Proteins co-immunoprecipitated with KMT9α from human PC-3M prostate cancer cells

KMT9 is a lysine methyltransferase made of two subunits: the catalytic KMT9α, also called N6AMT1 or HEMK2, and its partner KMT9β (TRMT112). It methylates histone H4 in the nucleus and, in prostate cancer cells, is also found in mitochondria. There it monomethylates DLAT, a subunit of the pyruvate dehydrogenase complex. Here an antibody against KMT9α was used to pull down its binding partners from whole-cell lysate of the PC-3M prostate cancer line, and the pull-down was compared with one using non-specific rabbit IgG.

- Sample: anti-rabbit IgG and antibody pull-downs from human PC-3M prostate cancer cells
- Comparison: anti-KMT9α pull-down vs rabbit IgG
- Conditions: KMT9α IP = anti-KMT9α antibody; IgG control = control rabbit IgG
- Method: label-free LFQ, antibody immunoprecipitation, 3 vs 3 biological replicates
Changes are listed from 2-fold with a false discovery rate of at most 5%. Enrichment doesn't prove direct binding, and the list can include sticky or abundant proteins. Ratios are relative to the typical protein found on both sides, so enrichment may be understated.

Of 211 proteins tested, 84 were enriched.

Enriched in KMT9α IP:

| Gene | Name | Fold | q |
| --- | --- | --- | --- |
| MIA3 | Transport and Golgi organization protein 1 homolog | 1700x | 3e-06 |
| IMMT | MICOS complex subunit MIC60 | 470x | 3e-07 |
| CHCHD3 | MICOS complex subunit MIC19 | 400x | 2e-06 |
| CCDC86 | Coiled-coil domain-containing protein 86 | 350x | 2e-05 |
| CAMK2G | Calcium/calmodulin-dependent protein kinase type II subunit gamma | 170x | 2e-06 |
| RPS4X/RPS4Y1 | Small ribosomal subunit protein eS4, X isoform | 5.9x | 0.0004 |
| PRRC2C | Protein PRRC2C | 5.3x | 0.0001 |
| RPL14 | Large ribosomal subunit protein eL14 | 4.8x | 2e-05 |
| RPL10 | Large ribosomal subunit protein uL16 | 4.2x | 6e-05 |
| RPL19 | Large ribosomal subunit protein eL19 | 4.2x | 8e-05 |
| RPL17 | Large ribosomal subunit protein uL22 | 4.2x | 7e-05 |
| RPS2 | Small ribosomal subunit protein uS5 | 4x | 8e-05 |
| RPL7A | Large ribosomal subunit protein eL8 | 3.8x | 7e-05 |
| RPS26/RPS26P11 | Small ribosomal subunit protein eS26 | 3.8x | 7e-05 |
| RPS9 | Small ribosomal subunit protein uS4 | 3.8x | 4e-05 |
| RPL13A | Large ribosomal subunit protein uL13 | 3.7x | 3e-05 |
| RPL36 | Large ribosomal subunit protein eL36 | 3.7x | 6e-05 |
| RPL31 | Large ribosomal subunit protein eL31 | 3.6x | 8e-05 |
| RPS23 | Small ribosomal subunit protein uS12 | 3.5x | 0.0001 |
| RPL12 | Large ribosomal subunit protein uL11 | 3.4x | 9e-05 |
| RPL10A | Large ribosomal subunit protein uL1 | 3.4x | 0.0004 |
| RPS6 | Small ribosomal subunit protein eS6 | 3.2x | 0.0001 |
| RPS3A | Small ribosomal subunit protein eS1 | 3.2x | 0.0008 |
| RPL24 | Large ribosomal subunit protein eL24 | 3.2x | 8e-05 |
| RPL7 | Large ribosomal subunit protein uL30 | 3.1x | 0.0001 |
| RPS8 | Small ribosomal subunit protein eS8 | 3.1x | 0.0009 |
| RPL8 | Large ribosomal subunit protein uL2 | 3.1x | 7e-05 |
| RPL4 | Large ribosomal subunit protein uL4 | 3.1x | 7e-05 |
| RPL27A | Large ribosomal subunit protein uL15 | 3x | 6e-05 |
| FXR1 | RNA-binding protein FXR1 | 3x | 0.001 |
| RPS27A | Ubiquitin-ribosomal protein eS31 fusion protein | 3x | 0.0006 |
| RPL6 | Large ribosomal subunit protein eL6 | 3x | 6e-05 |
| RPL18A | Large ribosomal subunit protein eL20 | 2.9x | 0.0001 |
| ATP2A2 | Sarcoplasmic/endoplasmic reticulum calcium ATPase 2 | 2.9x | 0.001 |
| RPL29 | Large ribosomal subunit protein eL29 | 2.8x | 0.0001 |
| RPS16 | Small ribosomal subunit protein uS9 | 2.8x | 0.0001 |
| RPL27 | Large ribosomal subunit protein eL27 | 2.7x | 0.0002 |
| RPL9 | Large ribosomal subunit protein uL6 | 2.7x | 0.0004 |
| RPL13 | Large ribosomal subunit protein eL13 | 2.7x | 0.0001 |
| RPL28 | Large ribosomal subunit protein eL28 | 2.7x | 0.0005 |
| RPL21 | Large ribosomal subunit protein eL21 | 2.6x | 0.0001 |
| RPL15 | Large ribosomal subunit protein eL15 | 2.5x | 0.0002 |
| RPS13 | Small ribosomal subunit protein uS15 | 2.5x | 0.0003 |
| RPL34 | Large ribosomal subunit protein eL34 | 2.5x | 0.002 |
| RPL35 | Large ribosomal subunit protein uL29 | 2.5x | 0.0005 |
| RPL3 | Large ribosomal subunit protein uL3 | 2.5x | 0.0005 |
| RPL32 | Large ribosomal subunit protein eL32 | 2.4x | 0.0009 |
| RPS11 | Small ribosomal subunit protein uS17 | 2.4x | 0.0001 |
| RPS24 | Small ribosomal subunit protein eS24 | 2.3x | 0.0003 |
| NCL | Nucleolin | 2.2x | 0.002 |
| RPL18 | Large ribosomal subunit protein eL18 | 2.1x | 0.0004 |
| RPL30 | Large ribosomal subunit protein eL30 | 2x | 0.04 |

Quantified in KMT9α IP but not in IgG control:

| Gene name | Description | Replicates detected |
| --- | --- | --- |
| ADD1 | Alpha-adducin | 3/3 |
| ADD3 | Gamma-adducin | 3/3 |
| AURKA | Aurora kinase A | 3/3 |
| CEP192 | Centrosomal protein of 192 kDa | 3/3 |
| ATRIP | ATR-interacting protein | 3/3 |
| KIF11 | Kinesin-like protein KIF11 | 3/3 |
| ATR | Serine/threonine-protein kinase ATR | 3/3 |
| KIF15 | Kinesin-like protein KIF15 | 3/3 |
| TPX2 | Targeting protein for Xklp2 | 3/3 |
| ADNP | Activity-dependent neuroprotector homeobox protein | 3/3 |
| HEMK2 | Methyltransferase HEMK2 | 3/3 |
| SAMM50 | Sorting and assembly machinery component 50 homolog | 3/3 |
| CHCHD6 | MICOS complex subunit MIC25 | 3/3 |
| WDR81 | WD repeat-containing protein 81 | 3/3 |
| TSC1 | Hamartin | 3/3 |
| RABL3 | Rab-like protein 3 | 3/3 |
| RPL35A | Large ribosomal subunit protein eL33 | 3/3 |
| CAMK2D | Calcium/calmodulin-dependent protein kinase type II subunit delta | 3/3 |
| ANKRD28 | Serine/threonine-protein phosphatase 6 regulatory ankyrin repeat subunit A | 3/3 |
| MIA2 | Melanoma inhibitory activity protein 2 | 3/3 |
| BDH2 | Dehydrogenase/reductase SDR family member 6 | 3/3 |
| WDR91 | WD repeat-containing protein 91 | 3/3 |
| SEMA4C | Semaphorin-4C | 3/3 |
| ACAP2 | Arf-GAP with coiled-coil, ANK repeat and PH domain-containing protein 2 | 3/3 |
| LCOR | Ligand-dependent corepressor | 3/3 |
| ARGLU1 | Arginine and glutamate-rich protein 1 | 3/3 |
| PPP6R1 | Serine/threonine-protein phosphatase 6 regulatory subunit 1 | 3/3 |
| SERBP1 | SERPINE1 mRNA-binding protein 1 | 3/3 |
| KHDRBS1 | KH domain-containing, RNA-binding, signal transduction-associated protein 1 | 3/3 |
| CHD4 | Chromodomain-helicase-DNA-binding protein 4 | 3/3 |
| CKAP4 | Cytoskeleton-associated protein 4 | 3/3 |
| MYO9B | Unconventional myosin-IXb | 3/3 |

The bait itself (HEMK2) was detected only in the KMT9α pull-down. Three subunits of the MICOS complex, which shapes the mitochondrial inner membrane (MIC60, MIC19 and MIC25), are strongly enriched together with SAMM50, its outer-membrane partner. Several mitotic spindle and centrosome proteins (AURKA, TPX2, KIF11, KIF15, CEP192) also appear only with the bait, and the modest enrichment of many ribosomal proteins is a common background in pull-downs; as with any co-immunoprecipitation, these may be indirect or non-specific binders.